**40S ribosomal protein S28 (C6SZ18), Glycine max**

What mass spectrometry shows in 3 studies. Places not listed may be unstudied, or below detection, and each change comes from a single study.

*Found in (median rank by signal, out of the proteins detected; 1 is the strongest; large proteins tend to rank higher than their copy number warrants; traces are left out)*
- alternative protein food  rank 120 of 4300 (1 study)
- seed  rank 250 of 3500 (1 study)
- leaf  rank 570 of 7200 (1 study)